Title: C5H12orf57 Protein C10, Sus scrofa [A0A287A018]

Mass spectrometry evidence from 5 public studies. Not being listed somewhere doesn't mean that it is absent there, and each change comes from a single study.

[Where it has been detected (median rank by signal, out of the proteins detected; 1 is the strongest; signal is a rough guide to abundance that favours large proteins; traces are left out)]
left atrium [#2100 of 5200 (1 study)]
cerebral cortex [#1900 of 4600 (1 study)]
left ventricle [#2200 of 5000 (1 study)]
right atrium [#2300 of 5200 (1 study)]
caudate nucleus [#2500 of 5100 (1 study)]
right ventricle [#2600 of 5000 (1 study)]
lung [#2900 of 4600 (1 study)]
liver [#3700 of 5600 (1 study)]
pancreas [#4200 of 6000 (1 study)]